**Mus musculus Nucleolar protein 8 (Nol8)**

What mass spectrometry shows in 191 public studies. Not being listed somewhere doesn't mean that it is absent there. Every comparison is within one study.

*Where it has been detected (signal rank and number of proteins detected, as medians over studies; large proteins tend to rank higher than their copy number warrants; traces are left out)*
- ML-1 cells: no. 780 of 7000 (1 study)
- MH22a cells: no. 790 of 6300 (1 study)
- Th17 cells: no. 990 of 6000 (1 study)
- lymph node T cells: no. 1400 of 7000 (1 study)
- B16-F10 cells: no. 1500 of 7400 (1 study)
- spermatogonia: no. 1400 of 5900 (2 studies, 1000 to 1700)
- spermatocytes: no. 1500 of 7000 (1 study)
- preCFU-E bone marrow progenitors: no. 1200 of 4400 (1 study)
- activated CD4+ T cells: no. 1300 of 4600 (2 studies, 1100 to 1600)
- blood progenitor cells: no. 2000 of 8300 (1 study)
- CGR8 cells: no. 1800 of 6000 (1 study)
- preMegE bone marrow progenitors: no. 1500 of 4200 (1 study)
- somites: no. 2100 of 7500 (1 study)
- Ba/F3 cells: no. 1800 of 5300 (2 studies)
- posterior presomitic mesoderm: no. 2100 of 7400 (1 study)
- gastruloids: no. 1800 of 5000 (1 study)
- CD8+ T cells: no. 2100 of 6700 (11 studies, middle half 1500 to 2900)
- pluripotent stem cells: no. 2100 of 7000 (1 study)
- activated B cells: no. 2200 of 7800 (2 studies, 1800 to 2700)
- lung adenocarcinoma cells: no. 1900 of 5500 (1 study)
- Th2 cells: no. 2200 of 7200 (2 studies, 1900 to 2500)
- hepatoma cells: no. 2400 of 8600 (1 study)
- B cells: no. 2200 of 6800 (2 studies, 540 to 3800)
- E0771 cells: no. 2000 of 6000 (1 study)
- anterior presomitic mesoderm: no. 2300 of 7500 (1 study)
- LLC cells: no. 2000 of 5500 (1 study)
- pre-B cells: no. 1500 of 3100 (1 study)
- embryonic stem cells: no. 1900 of 5000 (23 studies, middle half 1600 to 2300)
- kidney medullary cells: no. 1800 of 4200 (1 study)
- colon epithelium (Mus musculus with Citrobacter rodentium): no. 2300 of 6300 (1 study)
- BV-2 cells: no. 2300 of 6200 (3 studies, 1500 to 4500)
- round spermatids: no. 2400 of 6100 (2 studies, 1300 to 3400)
- embryo head: no. 2600 of 7400 (1 study)
- naive CD4+ T cells: no. 2000 of 4200 (2 studies, 1600 to 2400)
- embryo: no. 2300 of 5700 (1 study)
- naive CD8+ T cells: no. 2100 of 4700 (2 studies, 1900 to 2400)
- CD4+ T cells: no. 2600 of 7100 (6 studies, 1800 to 4100)
- head: no. 2400 of 5800 (1 study)
- hepatocytes: no. 2700 of 6600 (3 studies, 2100 to 3500)
- T cells: no. 2800 of 6800 (2 studies, 2600 to 3000)
- cytotoxic T cells: no. 2800 of 6600 (5 studies, 2600 to 3100)
- spleen B cells: no. 2600 of 5900 (2 studies, 2400 to 2900)
- immortalized bone marrow-derived macrophages: no. 2500 of 5100 (3 studies, 2200 to 3400)
- Pfa1 cells: no. 2200 of 4100 (1 study)
- cortical neurons (Mus musculus with West Nile virus): no. 2500 of 4800 (1 study)
- activated splenocytes: no. 2500 of 5000 (1 study)
- bone marrow-derived macrophages: no. 3000 of 7000 (2 studies, 2400 to 3600)
- colon epithelial cells: no. 3000 of 6800 (3 studies, 3000 to 4300)
- NIH-3T3 cells: no. 3100 of 6800 (3 studies, 3000 to 3900)
- IMG microglial cells: no. 3300 of 7700 (2 studies, 3300 to 3400)
- cancer-associated fibroblasts: no. 2800 of 5500 (1 study)
- spleen: no. 3500 of 8500 (4 studies, 2100 to 5600)
- Neuro-2a cells: no. 3200 of 7200 (2 studies, 2800 to 3600)
- LM3 cells: no. 2900 of 5800 (1 study)
- MutuDC cells: no. 3100 of 6400 (1 study)
- skin fibroblasts: no. 2800 of 5400 (1 study)
- cortical neurons: no. 3200 of 6700 (2 studies, 3100 to 3300)
- AML cells: no. 2900 of 5600 (1 study)
- BMA3.1A7 cells: no. 2900 of 5500 (1 study)
- testis: no. 3400 of 7200 (5 studies, 470 to 3900)
- embryonic fibroblasts: no. 3200 of 6500 (13 studies, middle half 2300 to 3500)
- mast cells: no. 3200 of 6600 (1 study)
- mini-oocytes: no. 3100 of 6000 (1 study)
- mIMCD-3 cells: no. 2900 of 5100 (2 studies, 2600 to 3200)
- podocytes: no. 3500 of 7400 (1 study)
- lung fibroblasts: no. 3500 of 7100 (1 study)
- immortalized macrophages: no. 3100 of 4900 (1 study)
- retinal progenitor cells: no. 3000 of 4700 (1 study)
- MIN6 cells: no. 4000 of 8300 (1 study)
- marginal zone B cells: no. 3100 of 4900 (1 study)
- splenic marginal zone B cells: no. 3100 of 4900 (1 study)
- primary myoblasts: no. 3200 of 5000 (2 studies, 2700 to 3700)
- spinal cord stem cell cultures: no. 3200 of 4900 (1 study)
- bone marrow inflammatory monocytes: no. 3700 of 6700 (1 study)
- C2C12 myotubes: no. 3400 of 5400 (2 studies, 2600 to 4100)
- B16 cells: no. 3500 of 5600 (1 study)
- ovary: no. 3900 of 6900 (2 studies, 3800 to 3900)
- Hoxb8 progenitor cells: no. 3200 of 4800 (1 study)
- Hepa 1-6 cells: no. 4200 of 7800 (1 study)
- tenocytes: no. 3700 of 6200 (1 study)
- RAW264.7 cells: no. 3600 of 5700 (2 studies, 3500 to 3800)
- muscle stem cells: no. 4000 of 6900 (1 study)
- J774A.1 cells: no. 3800 of 5900 (1 study)
- MEF cells: no. 3500 of 5100 (1 study)
- bEnd.3 cells: no. 3700 of 5600 (1 study)
- fibroblasts: no. 4400 of 7900 (1 study)
- iKras PDAC cells: no. 3500 of 5100 (1 study)
- thymus: no. 4400 of 8000 (1 study)
- brain: no. 4900 of 10000 (2 studies, 4600 to 5300)
- microglia: no. 4600 of 8000 (2 studies, 4300 to 4800)
- pancreas: no. 4500 of 7900 (1 study)
- pancreatic cancer cells: no. 4300 of 7100 (1 study)
- NSC-34 cells: no. 4300 of 6300 (1 study)
- liver: no. 4800 of 7400 (11 studies, middle half 2900 to 4900)
- intestinal epithelial cells: no. 4900 of 7300 (1 study)
- kidney: no. 6000 of 11000 (1 study)
- pancreatic islets: no. 5500 of 8500 (2 studies)
- striatum: no. 5800 of 8800 (1 study)
- glomeruli: no. 6200 of 9700 (1 study)

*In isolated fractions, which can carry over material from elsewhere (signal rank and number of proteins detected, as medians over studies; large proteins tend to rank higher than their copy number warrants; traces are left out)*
- embryonic stem cells, nuclear extract: no. 380 of 3800 (1 study)
- embryonic stem cells, nucleus: no. 450 of 4900 (2 studies, 160 to 750)
- pluripotent stem cells, chromatin: no. 510 of 5600 (1 study)
- embryonic stem cells, chromatin: no. 430 of 3500 (5 studies, 160 to 590)
- MC38 cells, culture medium: no. 350 of 1800 (1 study)
- embryonic stem cells, mitotic chromosomes: no. 470 of 3100 (1 study)
- forebrain excitatory neurons, nucleus: no. 520 of 2100 (1 study)
- pachytene/diplotene/diakinesis spermatocytes, chromatin: no. 550 of 2000 (1 study)
- early differentiated embryonic stem cells, chromatin: no. 800 of 4200 (1 study)
- iKras PDAC cells, RNA-bound proteins (OOPS interface): no. 760 of 2600 (1 study)
- epiblast stem cells, chromatin: no. 940 of 4000 (1 study)

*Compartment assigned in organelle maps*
- nucleus, non-chromatin: E14TG2a cells

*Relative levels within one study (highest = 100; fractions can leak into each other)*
- fractions of neural stem cells: nucleus 100, whole 19, cytosol 6

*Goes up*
- LPS + IL-4 stimulation vs naive [primary B cells from mouse lymph nodes, activated in culture]: 5.7× (n=3)
- activated vs naive [primary B cells from mouse lymph nodes]: 4.1× (n=3)
- LPS and IL-4 (24 h) vs naive [CD19+ B cells sorted from lymph nodes of adult C57BL/6 mice]: 3.1× (n=3)
- anti-CD40 + IL-4 (40 h) vs naive [B cells purified from lymph nodes of adult C57BL/6 mice]: 2.6× (n=3)
- anti-IgM (40 h) vs naive [B cells purified from lymph nodes of adult C57BL/6 mice]: 2.1× (n=3)
- anti-IgM + anti-CD40 (40 h) vs naive [B cells purified from lymph nodes of adult C57BL/6 mice]: 2.5× (n=3)
- anti-IgM + anti-CD40 + IL-4 (40 h) vs naive [B cells purified from lymph nodes of adult C57BL/6 mice]: 2.9× (n=3)
- anti-IgM + IL-4 (40 h) vs naive [B cells purified from lymph nodes of adult C57BL/6 mice]: 2.9× (n=3)
- CD3/CD28 activation for 24 h vs non-stimulated, empty vector [primary CD4+ T cells from mice transduced with an empty vector]: 1.5× (n=4)
- CD3/CD28 activation for 48 h vs non-stimulated, empty vector [primary CD4+ T cells from mice transduced with an empty vector]: 1.6× (n=4)
- wild-type C. rodentium-attached cells (6 dpi) vs uninfected [EpCAM+ colonic epithelial cells sorted from distal colon of C57BL/6 mice]: 1.5× (n=3)
- CRM12 C. rodentium-attached cells (6 dpi) vs uninfected [EpCAM+ colonic epithelial cells sorted from distal colon of C57BL/6 mice]: 1.7× (n=3)
- CYLD-deficient vs wild-type, day 4 of reprogramming [mouse embryonic fibroblasts and early iPSC colonies during reprogramming with Yamanaka factors]: 1.6× (n=3)
- wild-type Citrobacter rodentium infection vs uninfected [intestinal epithelial cells isolated from the colon of mice]: 1.7× (n=2)
- liver-specific Lonp1 knockout vs wild type [liver of mice]: 3.4× (n=3)
- osmotic stress (sucrose 450 mosm/L, 24 h) vs control medium, both mock transfected [mouse embryonic fibroblast (MEF) cells]: 1.5× (n=5)
- osmotic stress (sucrose 450 mosm/L, 24 h) vs control medium, both Bpgm knockdown [mouse embryonic fibroblast (MEF) cells]: 1.5× (n=5)
- valinomycin with oleic acid vs valinomycin alone [mouse NIH-3T3 fibroblasts]: quantified only in Valinomycin + oleic acid (n=3)
- zygotene vs leptotene spermatocytes [sorted male germ cells from mouse testis]: 1.7× (n=3)

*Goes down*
- Myc knockout vs control [splenic follicular B cells from mice, sorted and activated in culture with anti-IgM and IL-4 for 24 h]: 1.6× (n=3)
- C. rodentium-attached vs non-attached cells, wild-type infection at 6 dpi [EpCAM+ colonic epithelial cells sorted from distal colon of C57BL/6 mice]: 1.8× (n=3)
- C. rodentium-attached vs non-attached cells, CRM12 infection at 6 dpi [EpCAM+ colonic epithelial cells sorted from distal colon of C57BL/6 mice]: 1.5× (n=3)
- NMDA-induced chemical LTD vs untreated [primary cortical neurons cultured from E16.5 C57BL/6 mouse embryos]: 1.3× (n=4)
- 2i + LIF medium vs serum + LIF medium [chromatin purified by SPACE from 46C mouse embryonic stem cells]: 1.6× (n=2)
- 96 h vs 0 h [mouse embryonic stem cell-derived gastruloids]: 1.5× (n=3)
- 120 h vs 0 h [mouse embryonic stem cell-derived gastruloids]: 1.6× (n=3)
- transfected Kdo2-lipid A (1 ng/mL, 24 h) vs untreated [immortalized bone-marrow-derived macrophages from mice]: 2.2× (n=3)
- postnatal day 5 vs day 2 [oocytes isolated from mouse ovaries]: 6.4× (n=6)
- ERK inhibitor (24 h) vs DMSO [primary myoblasts isolated from mouse gastrocnemius muscle and expanded in culture]: 3.9× (n=3)
- round spermatids vs late diplotene spermatocytes [sorted male germ cells from mouse testis]: 2× (n=3)

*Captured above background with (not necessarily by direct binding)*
- TAF3 reader-BASU pull-down vs nuclear BASU alone [streptavidin pull-downs of nuclear lysates from mouse embryonic stem cells expressing BASU-tagged constructs]: 3.6× (n=4)
- EU-labelled vs no-EU control, 0 h of NANOG degradation [EU-RNA click-chemistry pull-downs from mouse embryonic stem cells]: 6.7× (n=3)
- EU-labelled vs no-EU control, 2 h of NANOG degradation [EU-RNA click-chemistry pull-downs from mouse embryonic stem cells]: 2.8× (n=3)

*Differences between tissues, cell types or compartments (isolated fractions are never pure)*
- kidney vs brain [Mus musculus]: 1.5× lower (n=2)
- kidney vs liver, ZT4 [Mus musculus nuclear extract]: 3.5× lower (n=3)
- nucleus vs whole cell input [mouse neural stem cells]: 5.4× higher (n=4)
- nucleus vs cytosol [mouse neural stem cells]: 16× higher (n=4)

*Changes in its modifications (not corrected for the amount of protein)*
- S1063 and/or S1064 and/or S1065 phosphorylation (Q3UHX0): dexamethasone vs untreated, both unstimulated [mouse 3T3-L1 adipocytes differentiated in culture]: 3.5× higher (n=4)
- S300 phosphorylation (Q3UHX0): dexamethasone vs untreated, both insulin-stimulated [mouse 3T3-L1 adipocytes differentiated in culture]: 1.9× higher (n=4)
- S300 phosphorylation (Q3UHX0): etoposide (0.5 µM, 4 h) vs untreated [mouse embryonic stem cells grown in SILAC medium]: 1.9× lower (n=2)
- S306 phosphorylation (Q3UHX0): dexamethasone vs untreated, both insulin-stimulated [mouse 3T3-L1 adipocytes differentiated in culture]: 1.8× higher (n=4)
- S306 phosphorylation (Q3UHX0): dexamethasone vs untreated, both unstimulated [mouse 3T3-L1 adipocytes differentiated in culture]: 1.7× higher (n=4)
- S716 phosphorylation (Q3UHX0): 4OHT induction of cRAF-ErT2 (2 h) vs non-induced, both with DMSO [Erk1-knockout, Erk2-null mouse embryonic stem cells expressing analogue-sensitive Erk2 Q103A and inducible cRAF-ErT2]: 2.4× higher (n=3)
- S716 phosphorylation (Q3UHX0): 1-NM-PP1 vs DMSO pretreatment, both with 4OHT induction [Erk1-knockout, Erk2-null mouse embryonic stem cells expressing analogue-sensitive Erk2 Q103A and inducible cRAF-ErT2]: 1.9× lower (n=3)
- S716 phosphorylation (Q3UHX0): 450 mOsm/l medium vs 350 mOsm/l control, both at 37 °C [quiescent primary lung fibroblasts from mice, grown to confluence in culture]: 1.4× lower (n=2)
- S716 phosphorylation (Q3UHX0): 32 °C vs 37 °C, both in 350 mOsm/l medium [quiescent primary lung fibroblasts from mice, grown to confluence in culture]: 1.5× lower (n=2)
- S725 and/or S728 phosphorylation (Q3UHX0): JAK2 V617F vs wild-type JAK2, both untreated [mouse Ba/F3 pro-B cells expressing JAK2]: quantified only in V617F untreated (n=4)
- S725 and/or S728 phosphorylation (Q3UHX0): ruxolitinib and EPO vs EPO alone, wild-type JAK2 [mouse Ba/F3 pro-B cells expressing JAK2]: 1.9× lower (n=4)
- S870 and/or S872 phosphorylation (Q3UHX0): dexamethasone vs untreated, both insulin-stimulated [mouse 3T3-L1 adipocytes differentiated in culture]: 1.6× higher (n=4)
- S870 and/or S872 phosphorylation (Q3UHX0): dexamethasone vs untreated, both unstimulated [mouse 3T3-L1 adipocytes differentiated in culture]: 1.8× higher (n=4)
- S870 and/or S872 phosphorylation (Q3UHX0): JAK2 V617F vs wild-type JAK2, both untreated [mouse Ba/F3 pro-B cells expressing JAK2]: 1.9× lower (n=4)
- S870 and/or S872 phosphorylation (Q3UHX0): 450 mOsm/l medium vs 350 mOsm/l control, both at 37 °C [quiescent primary lung fibroblasts from mice, grown to confluence in culture]: 1.4× lower (n=2)